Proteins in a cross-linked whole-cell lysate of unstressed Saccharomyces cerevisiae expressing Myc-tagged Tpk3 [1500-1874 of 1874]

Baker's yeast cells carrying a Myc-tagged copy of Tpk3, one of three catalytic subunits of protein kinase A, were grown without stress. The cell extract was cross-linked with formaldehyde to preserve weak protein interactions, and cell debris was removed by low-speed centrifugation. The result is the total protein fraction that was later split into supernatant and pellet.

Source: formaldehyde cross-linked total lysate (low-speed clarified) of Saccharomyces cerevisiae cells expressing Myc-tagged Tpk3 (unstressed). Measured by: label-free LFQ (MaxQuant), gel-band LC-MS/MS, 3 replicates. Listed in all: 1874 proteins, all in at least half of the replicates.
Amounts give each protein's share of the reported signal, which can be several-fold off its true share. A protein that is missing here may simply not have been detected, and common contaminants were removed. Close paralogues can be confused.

Gene name,Abundance (ppm)
NSG2,41
PDS5,41
CMK2,41
GDE1,41
RRP6,41
MRP13,41
LAG1,41
AIM2,41
SEC22,41
RNT1,41
SPA2,41
RNH70,41
RSC4,41
GGA1,41
CYR1,40
SWA2,40
SYH1,40
MIT1,40
KAE1,40
APL5,40
NUT1,40
CNS1,40
HSP42,40
GAB1,40
YPT6,40
CCA1,40
HPM1,40
URE2,40
YIL108W,40
DIC1,40
NUP159,39
YGR111W,39
BGL2,39
LEO1,39
YAP1802,39
PHO90,39
DUS1,39
ATP20,39
GLO2,39
SIS2/VHS3,39
PTK2,39
QCR7,39
CCC1,39
SAP185,39
KIN2,39
NOP14,39
AOS1,38
MCX1,38
REI1,38
TED1,38
MOT1,38
TAN1,38
IRC24,38
OSH2,38
RSM25,38
AVL9,38
BNA4,38
DJP1,38
NCE103,38
COX4,38
SOL2,38
EFM1,37
DNF1,37
ISC1,37
COX5A/COX5B,37
TAF14,37
HPR1,37
PBS2,37
SEC17,37
NPR1,37
PMT6,37
TSC10,37
YGR026W,37
YGL082W,37
CDC34,37
MAM33,37
UFD4,37
CLA4,37
VTC5,37
ADI1,37
LCB3/YSR3,37
LSB5,37
NUP116,36
YML082W,36
PSG1,36
MCP2,36
DUN1,36
MRPL8,36
RSR1,36
HIS6,36
CET1,36
YDL144C,36
PKC1,36
UTP9,36
GIP3,36
SED4,36
TNA1,36
MGM1,36
RGR1,36
ELP4,36
PTA1,36
UBP12,36
GUT2,35
NNR2,35
ATG42,35
EFM3,35
CIR1,35
RPM2,35
DPH1,35
SNU114,35
GPT2,35
CBP2,35
SWH1,35
YJL049W,35
TRM732,34
AST1,34
THO2,34
FAT1,34
TAH18,34
GSH1,34
NUP60,34
RSC2,34
MSH6,34
SAM50,34
RSM7,34
GPA2,34
YGL140C,34
MYO1,34
APM4,33
MCM7,33
SHO1,33
PBR1,33
MTR10,33
SEC15,33
RNA14,33
YIR035C,32
NMD2,32
TAF12,32
FUN30,32
SUR2,32
UBA4,32
OST2,32
NGL2,32
RIB5,32
YIM1,32
RRP8,32
URB2,32
ARH1,32
KEL1,32
PGC1,32
YPR172W,32
MRPS28,32
YBR056W,31
DRS2,31
KAP114,31
PIN4,31
OMS1,31
ADD66,31
SAP155,31
MET10,31
YBR053C,31
MTD1,31
YMC1,31
URB1,31
YJR142W,31
TRM44,31
VMS1,31
KAP122,31
GRX7,31
IKI1,30
NST1,30
RAD27,30
VPS35,30
GPA1,30
OSM1,30
YPK3,30
YMR178W,30
POL12,30
CAR2,30
APD1,30
PLP2,30
BNA7,30
PPA2,30
TCD1,30
UBC13,30
YIP1,30
GTT1,30
AAT1,30
AMS1,29
PXP2,29
CDC14,29
POL2,29
MSY1,29
ATG21,29
YNL115C,29
MCY1,29
CKB2,29
KAP120,29
TIM21,29
MRPL10,29
ALG5,29
LYP1,29
RAD51,28
TRM10,28
YDR061W,28
THI80,28
ASK10,28
MON2,28
ATP12,28
TIP20,28
KRE5,28
RKM1,28
CNA1,28
PHS1,28
CWH43,28
FMP52,28
RIO1,28
RPP1,28
LAS17,28
IRR1,28
AKL1,28
POL3,27
MGR1,27
BET3,27
BUD3,27
VPS45,27
CUE5,27
YDR391C,27
TPK2,27
YBR241C,27
YGR250C,27
ADR1,27
HAT1,27
ARP8,27
VSB1,27
ATM1,26
RPB10,26
MYO4,26
THO1,26
BPT1,26
LEC1,26
AGE2,26
MRPL24,26
RSM10,26
EAF3,26
COX9,26
HPA3,26
UBX4,26
LEM3,26
RDL2,26
ZTA1,26
IRA2,26
DET1,26
HYR1,26
HAM1,25
RPL15B,25
MRPS18,25
YOL107W,25
SRO7,25
YAK1,25
IOC3,25
GDH2,25
YHR045W,25
AIM21,25
CUZ1,25
NOC4,25
YBR287W,25
GSY1,25
SEC66,25
EMC4,25
PEP5,24
YKL033W-A,24
MDR1,24
SHQ1,24
ARO9,24
NAS6,24
HRB1,24
DPP1,24
SUA7,23
AIM29,23
MPD1,23
PSP1,23
APM1,23
MDL2,23
ALB1,22
RPN13,22
GLC3,22
PAP2,22
PAN3,22
BFR2,22
STU2,21
GDB1,21
ECM32,21
TRS31,21
SWI1,21
PHO2,21
FSH3,21
ATP5,21
HAL5,21
MVP1,21
TIM54,21
MDL1,21
COQ9,21
OCH1,21
PDE2,21
SIT4,20
RBK1,20
INM1,20
ISD11,20
GNA1,20
SKI6,20
LRO1,20
EFR3,20
UBX2,20
ORM1,20
EMC5,19
DCP1,19
PBY1,19
EPT1,19
SCD6,19
YTA7,18
ASM4,18
NCA2,18
SHE4,18
PET123,18
YML131W,18
MDH2,18
SLK19,17
THI6,17
PDE1,17
SRB4,17
RAM2,16
CSL4,16
BET2,16
OM45,16
PIH1,16
CAT5,16
IES1,16
SOL1,16
UBP10,16
SEC1,16
YMC2,16
FCP1,15
PBI2,15
APS3,15
PTC4,15
YIP5,15
KEX1,15
BET4,15
RSE1,15
MRPL31,15
MSF1,15
SER2,15
AFG1,14
STR2,14
YBP2,14
UTP6,14
ECM21,14
ALD3,13
SET5,13
PTC7,13
VAM6,13
SGT1,13
IFM1,12
RUB1,12
NHP10,11
MSD1,11
SSQ1,11
YJR096W,11
TRS130,11
MSC1,9.6
ARG2,9.5
TAO3,8.3
COX20,7.8
RTN2,5.1